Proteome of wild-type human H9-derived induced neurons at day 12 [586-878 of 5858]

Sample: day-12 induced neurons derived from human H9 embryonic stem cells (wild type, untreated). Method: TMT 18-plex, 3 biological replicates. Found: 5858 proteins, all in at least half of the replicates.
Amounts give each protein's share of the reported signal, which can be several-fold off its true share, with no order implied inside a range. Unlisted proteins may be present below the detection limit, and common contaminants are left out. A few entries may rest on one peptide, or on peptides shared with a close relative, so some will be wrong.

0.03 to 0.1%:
{"symbol": "AACS", "protein": "Acetoacetyl-CoA synthetase"}
{"symbol": "AAK1", "protein": "AP2-associated protein kinase 1"}
{"symbol": "ACAA2", "protein": "3-ketoacyl-CoA thiolase, mitochondrial"}
{"symbol": "ACACA", "protein": "Acetyl-CoA carboxylase 1"}
{"symbol": "ACADVL", "protein": "Very long-chain specific acyl-CoA dehydrogenase, mitochondrial"}
{"symbol": "ACIN1", "protein": "Apoptotic chromatin condensation inducer in the nucleus"}
{"symbol": "ADH5", "protein": "Alcohol dehydrogenase class-3"}
{"symbol": "AFAP1", "protein": "Actin filament-associated protein 1"}
{"symbol": "AIMP1", "protein": "Aminoacyl tRNA synthase complex-interacting multifunctional protein 1"}
{"symbol": "ALDOC", "protein": "Fructose-bisphosphate aldolase C"}
{"symbol": "ANK3", "protein": "Ankyrin-3"}
{"symbol": "ANO6", "protein": "Anoctamin-6"}
{"symbol": "AP2A2", "protein": "AP-2 complex subunit alpha-2"}
{"symbol": "AP2B1", "protein": "AP-2 complex subunit beta"}
{"symbol": "AP3B2", "protein": "AP-3 complex subunit beta-2"}
{"symbol": "APEH", "protein": "Acylamino-acid-releasing enzyme"}
{"symbol": "API5", "protein": "Apoptosis inhibitor 5"}
{"symbol": "APMAP", "protein": "Adipocyte plasma membrane-associated protein"}
{"symbol": "ARCN1", "protein": "Coatomer subunit delta"}
{"symbol": "ARL6IP5", "protein": "PRA1 family protein 3"}
{"symbol": "ASCC3", "protein": "Activating signal cointegrator 1 complex subunit 3"}
{"symbol": "ASMTL", "protein": "Probable bifunctional dTTP/UTP pyrophosphatase/methyltransferase protein"}
{"symbol": "ATP5MG", "protein": "ATP synthase F(0) complex subunit g, mitochondrial"}
{"symbol": "ATP5PB", "protein": "ATP synthase peripheral stalk subunit b, mitochondrial"}
{"symbol": "ATP6V0D1", "protein": "V-type proton ATPase subunit d 1"}
{"symbol": "ATP6V1E1", "protein": "V-type proton ATPase subunit E 1"}
{"symbol": "ATXN10", "protein": "Ataxin-10"}
{"symbol": "CAD", "protein": "Multifunctional protein CAD"}
{"symbol": "CAMSAP1", "protein": "Calmodulin-regulated spectrin-associated protein 1"}
{"symbol": "CAPZA1", "protein": "F-actin-capping protein subunit alpha-1"}
{"symbol": "CASK", "protein": "Peripheral plasma membrane protein CASK"}
{"symbol": "CCAR2", "protein": "Cell cycle and apoptosis regulator protein 2"}
{"symbol": "CCDC88A", "protein": "Girdin"}
{"symbol": "CCDC88C", "protein": "Protein Daple"}
{"symbol": "CCNT1", "protein": "Cyclin-T1"}
{"symbol": "CCT3", "protein": "T-complex protein 1 subunit gamma"}
{"symbol": "CDC37", "protein": "Hsp90 co-chaperone Cdc37"}
{"symbol": "CDK16", "protein": "Cyclin-dependent kinase 16"}
{"symbol": "CECR2", "protein": "Chromatin remodeling regulator CECR2"}
{"symbol": "CHD4", "protein": "F5GWX5_HUMAN Chromodomain-helicase-DNA-binding protein 4"}
{"symbol": "CLASP1", "protein": "CLIP-associating protein 1"}
{"symbol": "CLINT1", "protein": "Clathrin interactor 1"}
{"symbol": "CLIP1", "protein": "CAP-Gly domain-containing linker protein 1"}
{"symbol": "CLIP2", "protein": "CAP-Gly domain-containing linker protein 2"}
{"symbol": "CNTFR", "protein": "Ciliary neurotrophic factor receptor subunit alpha"}
{"symbol": "CNTN1", "protein": "Contactin-1"}
{"symbol": "COPS2", "protein": "COP9 signalosome complex subunit 2"}
{"symbol": "COPS3", "protein": "COP9 signalosome complex subunit 3"}
{"symbol": "COX4I1", "protein": "Cytochrome c oxidase subunit 4 isoform 1, mitochondrial"}
{"symbol": "COX5B", "protein": "Cytochrome c oxidase subunit 5B, mitochondrial"}
{"symbol": "COX6B1", "protein": "Cytochrome c oxidase subunit 6B1"}
{"symbol": "CPD", "protein": "Carboxypeptidase D"}
{"symbol": "CTPS1", "protein": "CTP synthase 1"}
{"symbol": "CUL5", "protein": "Cullin-5"}
{"symbol": "DAP", "protein": "Death-associated protein 1"}
{"symbol": "DARS1", "protein": "Aspartate--tRNA ligase, cytoplasmic"}
{"symbol": "DCTN4", "protein": "Dynactin subunit 4"}
{"symbol": "DDAH2", "protein": "Putative hydrolase DDAH2"}
{"symbol": "DDX42", "protein": "ATP-dependent RNA helicase DDX42"}
{"symbol": "DIS3L2", "protein": "DIS3-like exonuclease 2"}
{"symbol": "DLAT", "protein": "Dihydrolipoyllysine-residue acetyltransferase component of pyruvate dehydrogenase complex, mitochondrial"}
{"symbol": "DNAJA1", "protein": "DnaJ homolog subfamily A member 1"}
{"symbol": "DNAJC9", "protein": "DnaJ homolog subfamily C member 9"}
{"symbol": "DNM3", "protein": "Dynamin-3"}
{"symbol": "DPP3", "protein": "Dipeptidyl peptidase 3"}
{"symbol": "DPYSL4", "protein": "Dihydropyrimidinase-related protein 4"}
{"symbol": "DUSP3", "protein": "Dual specificity protein phosphatase 3"}
{"symbol": "DYNC1LI2", "protein": "Cytoplasmic dynein 1 light intermediate chain 2"}
{"symbol": "EDIL3", "protein": "EGF-like repeat and discoidin I-like domain-containing protein 3"}
{"symbol": "EEA1", "protein": "Early endosome antigen 1"}
{"symbol": "EIF2S3", "protein": "Eukaryotic translation initiation factor 2 subunit 3"}
{"symbol": "EIF3J", "protein": "Eukaryotic translation initiation factor 3 subunit J"}
{"symbol": "EIF4A3", "protein": "Eukaryotic initiation factor 4A-III"}
{"symbol": "EPB41L2", "protein": "Band 4.1-like protein 2"}
{"symbol": "EPB41L3", "protein": "Band 4.1-like protein 3"}
{"symbol": "EPHB2", "protein": "Ephrin type-B receptor 2"}
{"symbol": "EPS15", "protein": "Epidermal growth factor receptor substrate 15"}
{"symbol": "ERC1", "protein": "ELKS/Rab6-interacting/CAST family member 1"}
{"symbol": "ERP29", "protein": "Endoplasmic reticulum resident protein 29"}
{"symbol": "ETFA", "protein": "Electron transfer flavoprotein subunit alpha, mitochondrial"}
{"symbol": "FAM98B", "protein": "Protein FAM98B"}
{"symbol": "FDPS", "protein": "Farnesyl pyrophosphate synthase"}
{"symbol": "FKBP3", "protein": "Peptidyl-prolyl cis-trans isomerase FKBP3"}
{"symbol": "FMNL2", "protein": "Formin-like protein 2"}
{"symbol": "FUBP3", "protein": "Far upstream element-binding protein 3"}
{"symbol": "G3BP1", "protein": "Ras GTPase-activating protein-binding protein 1"}
{"symbol": "GATAD2A", "protein": "Transcriptional repressor p66-alpha"}
{"symbol": "GFRA1", "protein": "GDNF family receptor alpha-1"}
{"symbol": "GLB1", "protein": "Beta-galactosidase"}
{"symbol": "GLS", "protein": "Glutaminase kidney isoform, mitochondrial"}
{"symbol": "GOLGA2", "protein": "Golgin subfamily A member 2"}
{"symbol": "GPX1", "protein": "Glutathione peroxidase 1"}
{"symbol": "GRB2", "protein": "Growth factor receptor-bound protein 2"}
{"symbol": "GRIPAP1", "protein": "GRIP1-associated protein 1"}
{"symbol": "GRK2", "protein": "Beta-adrenergic receptor kinase 1"}
{"symbol": "GSN", "protein": "Gelsolin"}
{"symbol": "GSS", "protein": "Glutathione synthetase"}
{"symbol": "GSTA4", "protein": "Glutathione S-transferase A4"}
{"symbol": "GTF3C1", "protein": "General transcription factor 3C polypeptide 1"}
{"symbol": "GTF3C5", "protein": "General transcription factor 3C polypeptide 5"}
{"symbol": "H0YHG0", "protein": "DnaJ homolog subfamily C member 14"}
{"symbol": "H1-3", "protein": "Histone H1.3"}
{"symbol": "HGS", "protein": "Hepatocyte growth factor-regulated tyrosine kinase substrate"}
{"symbol": "HK1", "protein": "Hexokinase-1"}
{"symbol": "HMGB3", "protein": "High mobility group protein B3"}
{"symbol": "HNRNPA1", "protein": "Heterogeneous nuclear ribonucleoprotein A1"}
{"symbol": "HNRNPA2B1", "protein": "Heterogeneous nuclear ribonucleoproteins A2/B1"}
{"symbol": "HNRNPDL", "protein": "Heterogeneous nuclear ribonucleoprotein D-like"}
{"symbol": "HOMER3", "protein": "Homer protein homolog 3"}
{"symbol": "HSD17B4", "protein": "Peroxisomal multifunctional enzyme type 2"}
{"symbol": "HSPA12A", "protein": "Heat shock 70 kDa protein 12A"}
{"symbol": "IGF2BP3", "protein": "Insulin-like growth factor 2 mRNA-binding protein 3"}
{"symbol": "IGF2R", "protein": "Cation-independent mannose-6-phosphate receptor"}
{"symbol": "IMPDH2", "protein": "Inosine-5'-monophosphate dehydrogenase 2"}
{"symbol": "INTS10", "protein": "Integrator complex subunit 10"}
{"symbol": "IPO7", "protein": "Importin-7"}
{"symbol": "IPO9", "protein": "Importin-9"}
{"symbol": "IST1", "protein": "IST1 homolog"}
{"symbol": "KALRN", "protein": "Kalirin"}
{"symbol": "KHDRBS1", "protein": "KH domain-containing, RNA-binding, signal transduction-associated protein 1"}
{"symbol": "KHDRBS2", "protein": "KH domain-containing, RNA-binding, signal transduction-associated protein 2"}
{"symbol": "KIF2A", "protein": "Kinesin-like protein KIF2A"}
{"symbol": "KIF3B", "protein": "Kinesin-like protein KIF3B"}
{"symbol": "KLC4", "protein": "Kinesin light chain 4"}
{"symbol": "KPNB1", "protein": "Importin subunit beta-1"}
{"symbol": "LARS2", "protein": "Leucine--tRNA ligase, mitochondrial"}
{"symbol": "LCMT1", "protein": "Leucine carboxyl methyltransferase 1"}
{"symbol": "LDHA", "protein": "L-lactate dehydrogenase A chain"}
{"symbol": "LDHB", "protein": "L-lactate dehydrogenase B chain"}
{"symbol": "LIMA1", "protein": "LIM domain and actin-binding protein 1"}
{"symbol": "LRRC47", "protein": "Leucine-rich repeat-containing protein 47"}
{"symbol": "LSS", "protein": "Lanosterol synthase"}
{"symbol": "LZIC", "protein": "Protein LZIC"}
{"symbol": "MACF1", "protein": "Microtubule-actin cross-linking factor 1, isoforms 1/2/3/4/5"}
{"symbol": "MACROH2A2", "protein": "Core histone macro-H2A.2"}
{"symbol": "MAP2", "protein": "Microtubule-associated protein 2"}
{"symbol": "MAPK8IP3", "protein": "C-Jun-amino-terminal kinase-interacting protein 3"}
{"symbol": "MAPK9", "protein": "Mitogen-activated protein kinase 9"}
{"symbol": "MAPT", "protein": "Microtubule-associated protein tau"}
{"symbol": "MARS1", "protein": "Methionine--tRNA ligase, cytoplasmic"}
{"symbol": "MBD1", "protein": "Methyl-CpG-binding domain protein 1"}
{"symbol": "MCM4", "protein": "DNA replication licensing factor MCM4"}
{"symbol": "MCM7", "protein": "DNA replication licensing factor MCM7"}
{"symbol": "MIA3", "protein": "Transport and Golgi organization protein 1 homolog"}
{"symbol": "MICAL3", "protein": "[F-actin]-monooxygenase MICAL3"}
{"symbol": "MPHOSPH10", "protein": "U3 small nucleolar ribonucleoprotein protein MPP10"}
{"symbol": "MRE11", "protein": "Double-strand break repair protein MRE11"}
{"symbol": "MRPL11", "protein": "Large ribosomal subunit protein uL11m"}
{"symbol": "MTHFD1L", "protein": "Monofunctional C1-tetrahydrofolate synthase, mitochondrial"}
{"symbol": "MYO18A", "protein": "Unconventional myosin-XVIIIa"}
{"symbol": "NAP1L1", "protein": "Nucleosome assembly protein 1-like 1"}
{"symbol": "NAV1", "protein": "Neuron navigator 1"}
{"symbol": "NDUFA5", "protein": "NADH dehydrogenase [ubiquinone] 1 alpha subcomplex subunit 5"}
{"symbol": "NDUFS8", "protein": "NADH dehydrogenase [ubiquinone] iron-sulfur protein 8, mitochondrial"}
{"symbol": "NDUFV3", "protein": "NADH dehydrogenase [ubiquinone] flavoprotein 3, mitochondrial"}
{"symbol": "NEO1", "protein": "Neogenin"}
{"symbol": "NOMO1", "protein": "BOS complex subunit NOMO1"}
{"symbol": "NOVA1", "protein": "RNA-binding protein Nova-1"}
{"symbol": "NPC2", "protein": "NPC intracellular cholesterol transporter 2"}
{"symbol": "NRAS", "protein": "GTPase NRas"}
{"symbol": "NSDHL", "protein": "Sterol-4-alpha-carboxylate 3-dehydrogenase, decarboxylating"}
{"symbol": "NSFL1C", "protein": "NSFL1 cofactor p47"}
{"symbol": "NT5C3A", "protein": "Cytosolic 5'-nucleotidase 3A"}
{"symbol": "NUDT21", "protein": "Cleavage and polyadenylation specificity factor subunit 5"}
{"symbol": "NUP205", "protein": "Nuclear pore complex protein Nup205"}
{"symbol": "OPA1", "protein": "Dynamin-like GTPase OPA1, mitochondrial"}
{"symbol": "PA2G4", "protein": "Proliferation-associated protein 2G4"}
{"symbol": "PACSIN2", "protein": "Protein kinase C and casein kinase substrate in neurons protein 2"}
{"symbol": "PALM", "protein": "Paralemmin-1"}
{"symbol": "PAPOLA", "protein": "Poly(A) polymerase alpha"}
{"symbol": "PARN", "protein": "Poly(A)-specific ribonuclease PARN"}
{"symbol": "PCBP4", "protein": "Poly(rC)-binding protein 4"}
{"symbol": "PDLIM5", "protein": "PDZ and LIM domain protein 5"}
{"symbol": "PEBP1", "protein": "Phosphatidylethanolamine-binding protein 1"}
{"symbol": "PFDN5", "protein": "Prefoldin subunit 5"}
{"symbol": "PFKL", "protein": "ATP-dependent 6-phosphofructokinase, liver type"}
{"symbol": "PHB2", "protein": "Prohibitin-2"}
{"symbol": "PLAA", "protein": "Phospholipase A-2-activating protein"}
{"symbol": "PLGRKT", "protein": "Plasminogen receptor (KT)"}
{"symbol": "PLRG1", "protein": "Pleiotropic regulator 1"}
{"symbol": "PLS3", "protein": "Plastin-3"}
{"symbol": "PLXNB2", "protein": "Plexin-B2"}
{"symbol": "POLR2A", "protein": "DNA-directed RNA polymerase II subunit RPB1"}
{"symbol": "PPFIA3", "protein": "Liprin-alpha-3"}
{"symbol": "PPIL1", "protein": "Peptidyl-prolyl cis-trans isomerase-like 1"}
{"symbol": "PPP1R9B", "protein": "Neurabin-2"}
{"symbol": "PRDX1", "protein": "Peroxiredoxin-1"}
{"symbol": "PRDX5", "protein": "Peroxiredoxin-5, mitochondrial"}
{"symbol": "PRPF4", "protein": "U4/U6 small nuclear ribonucleoprotein Prp4"}
{"symbol": "PRPF40A", "protein": "Pre-mRNA-processing factor 40 homolog A"}
{"symbol": "PRPS1", "protein": "Ribose-phosphate pyrophosphokinase 1"}
{"symbol": "PSMA5", "protein": "Proteasome subunit alpha type-5"}
{"symbol": "PSMA7", "protein": "Proteasome subunit alpha type-7"}
{"symbol": "PSMC1", "protein": "26S proteasome regulatory subunit 4"}
{"symbol": "PSMD11", "protein": "26S proteasome non-ATPase regulatory subunit 11"}
{"symbol": "PSMD13", "protein": "26S proteasome non-ATPase regulatory subunit 13"}
{"symbol": "PSMD14", "protein": "26S proteasome non-ATPase regulatory subunit 14"}
{"symbol": "PTPN1", "protein": "Tyrosine-protein phosphatase non-receptor type 1"}
{"symbol": "QARS1", "protein": "Glutamine--tRNA ligase"}
{"symbol": "RAB11B", "protein": "Ras-related protein Rab-11B"}
{"symbol": "RAB2A", "protein": "Ras-related protein Rab-2A"}
{"symbol": "RAB8A", "protein": "Ras-related protein Rab-8A"}
{"symbol": "RABEP1", "protein": "Rab GTPase-binding effector protein 1"}
{"symbol": "RAD23B", "protein": "UV excision repair protein RAD23 homolog B"}
{"symbol": "RBM17", "protein": "Splicing factor 45"}
{"symbol": "RCN1", "protein": "Reticulocalbin-1"}
{"symbol": "RPL10", "protein": "Large ribosomal subunit protein uL16"}
{"symbol": "RPL15", "protein": "Large ribosomal subunit protein eL15"}
{"symbol": "RPL18A", "protein": "Large ribosomal subunit protein eL20"}
{"symbol": "RPL23", "protein": "Large ribosomal subunit protein uL14"}
{"symbol": "RPL28", "protein": "Large ribosomal subunit protein eL28"}
{"symbol": "RPL29", "protein": "Large ribosomal subunit protein eL29"}
{"symbol": "RPL36A", "protein": "Large ribosomal subunit protein eL42"}
{"symbol": "RPL5", "protein": "Large ribosomal subunit protein uL18"}
{"symbol": "RPL6", "protein": "Large ribosomal subunit protein eL6"}
{"symbol": "RPL7", "protein": "Large ribosomal subunit protein uL30"}
{"symbol": "RPL7A", "protein": "Large ribosomal subunit protein eL8"}
{"symbol": "RPS15A", "protein": "Small ribosomal subunit protein uS8"}
{"symbol": "RPS5", "protein": "Small ribosomal subunit protein uS7"}
{"symbol": "RPS9", "protein": "Small ribosomal subunit protein uS4"}
{"symbol": "RTCB", "protein": "RNA-splicing ligase RtcB homolog"}
{"symbol": "RTF1", "protein": "RNA polymerase-associated protein RTF1 homolog"}
{"symbol": "RUFY3", "protein": "Protein RUFY3"}
{"symbol": "SARS", "protein": "Q5T5C7_HUMAN Serine--tRNA ligase, cytoplasmic"}
{"symbol": "SCG2", "protein": "Secretogranin-2"}
{"symbol": "SDK1", "protein": "Protein sidekick-1"}
{"symbol": "SEC31A", "protein": "Protein transport protein Sec31A"}
{"symbol": "SEPTIN11", "protein": "Septin-11"}
{"symbol": "SEPTIN2", "protein": "Septin-2"}
{"symbol": "SERBP1", "protein": "SERPINE1 mRNA-binding protein 1"}
{"symbol": "SET", "protein": "Protein SET"}
{"symbol": "SF3A3", "protein": "Splicing factor 3A subunit 3"}
{"symbol": "SLC25A13", "protein": "Electrogenic aspartate/glutamate antiporter SLC25A13, mitochondrial"}
{"symbol": "SLC25A3", "protein": "Solute carrier family 25 member 3"}
{"symbol": "SLC4A1AP", "protein": "Kanadaptin"}
{"symbol": "SMARCA4", "protein": "SWI/SNF-related matrix-associated actin-dependent regulator of chromatin subfamily A member 4"}
{"symbol": "SMARCC2", "protein": "SWI/SNF complex subunit SMARCC2"}
{"symbol": "SMC3", "protein": "Structural maintenance of chromosomes protein 3"}
{"symbol": "SNRPA", "protein": "U1 small nuclear ribonucleoprotein A"}
{"symbol": "SNRPA1", "protein": "U2 small nuclear ribonucleoprotein A'"}
{"symbol": "SNRPB", "protein": "Small nuclear ribonucleoprotein-associated proteins B and B'"}
{"symbol": "SNW1", "protein": "SNW domain-containing protein 1"}
{"symbol": "SPAG9", "protein": "C-Jun-amino-terminal kinase-interacting protein 4"}
{"symbol": "SPECC1L", "protein": "Cytospin-A"}
{"symbol": "SPTBN4", "protein": "Spectrin beta chain, non-erythrocytic 4"}
{"symbol": "SRI", "protein": "Sorcin"}
{"symbol": "SRP72", "protein": "Signal recognition particle subunit SRP72"}
{"symbol": "SRPRA", "protein": "Signal recognition particle receptor subunit alpha"}
{"symbol": "SRRT", "protein": "Serrate RNA effector molecule homolog"}
{"symbol": "SRSF2", "protein": "Serine/arginine-rich splicing factor 2"}
{"symbol": "SRSF6", "protein": "Serine/arginine-rich splicing factor 6"}
{"symbol": "SUGT1", "protein": "Protein SGT1 homolog"}
{"symbol": "SUPT16H", "protein": "FACT complex subunit SPT16"}
{"symbol": "TCEA1", "protein": "Transcription elongation factor A protein 1"}
{"symbol": "TFRC", "protein": "Transferrin receptor protein 1"}
{"symbol": "TIAL1", "protein": "Nucleolysin TIAR"}
{"symbol": "TIMM13", "protein": "Mitochondrial import inner membrane translocase subunit Tim13"}
{"symbol": "TIMM44", "protein": "Mitochondrial import inner membrane translocase subunit TIM44"}
{"symbol": "TIPRL", "protein": "TIP41-like protein"}
{"symbol": "TRA2B", "protein": "Transformer-2 protein homolog beta"}
{"symbol": "TRIO", "protein": "Triple functional domain protein"}
{"symbol": "TTC28", "protein": "Tetratricopeptide repeat protein 28"}
{"symbol": "TXN2", "protein": "Thioredoxin, mitochondrial"}
{"symbol": "UBE3A", "protein": "Ubiquitin-protein ligase E3A"}
{"symbol": "UBQLN1", "protein": "Ubiquilin-1"}
{"symbol": "UBQLN4", "protein": "Ubiquilin-4"}
{"symbol": "USO1", "protein": "General vesicular transport factor p115"}
{"symbol": "USP47", "protein": "Ubiquitin carboxyl-terminal hydrolase 47"}
{"symbol": "VARS1", "protein": "Valine--tRNA ligase"}
{"symbol": "VBP1", "protein": "Prefoldin subunit 3"}
{"symbol": "VDAC1", "protein": "Non-selective voltage-gated ion channel VDAC1"}
{"symbol": "WDR1", "protein": "WD repeat-containing protein 1"}
{"symbol": "YKT6", "protein": "Synaptobrevin homolog YKT6"}
{"symbol": "YLPM1", "protein": "YLP motif-containing protein 1"}
{"symbol": "YWHAH", "protein": "14-3-3 protein eta"}
{"symbol": "ZC3H15", "protein": "Zinc finger CCCH domain-containing protein 15"}
{"symbol": "ZYX", "protein": "Zyxin"}

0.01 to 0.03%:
{"gene": "ABCE1", "protein name": "ATP-binding cassette sub-family E member 1"}
{"gene": "ACSF2", "protein name": "Medium-chain acyl-CoA ligase ACSF2, mitochondrial"}
{"gene": "ADNP", "protein name": "Activity-dependent neuroprotector homeobox protein"}
{"gene": "BCAT1", "protein name": "Branched-chain-amino-acid aminotransferase, cytosolic"}
{"gene": "BCR", "protein name": "Breakpoint cluster region protein"}
{"gene": "CHMP3", "protein name": "Charged multivesicular body protein 3"}
{"gene": "EIF5A", "protein name": "Eukaryotic translation initiation factor 5A-1"}
{"gene": "LAMB1", "protein name": "Laminin subunit beta-1"}
{"gene": "NUP98", "protein name": "Nuclear pore complex protein Nup98-Nup96"}
{"gene": "RECQL", "protein name": "ATP-dependent DNA helicase Q1"}
{"gene": "RPL13A", "protein name": "Large ribosomal subunit protein uL13"}
{"gene": "SLC12A2", "protein name": "Solute carrier family 12 member 2"}
{"gene": "SND1", "protein name": "Staphylococcal nuclease domain-containing protein 1"}
{"gene": "SRSF7", "protein name": "Serine/arginine-rich splicing factor 7"}
{"gene": "TMOD3", "protein name": "Tropomodulin-3"}
{"gene": "U2AF2", "protein name": "Splicing factor U2AF 65 kDa subunit"}